== Fe2OG dioxygenase domain-containing protein (CHLRE_03g151450v5), Chlamydomonas reinhardtii ==

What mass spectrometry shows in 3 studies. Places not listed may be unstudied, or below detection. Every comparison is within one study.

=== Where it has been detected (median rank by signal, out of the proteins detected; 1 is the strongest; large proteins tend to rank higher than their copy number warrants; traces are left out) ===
* cultured cells  #3900 of 6800 (2 studies, 1200 to 6700)

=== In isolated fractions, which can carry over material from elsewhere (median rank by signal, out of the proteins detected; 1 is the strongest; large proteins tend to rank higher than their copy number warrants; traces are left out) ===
* cilia  #290 of 1100 (1 study)

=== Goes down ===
* Chlamydomonas reinhardtii cells grown in TAP medium in the dark | raif1 mutant vs wild type | 4.9x (n=2)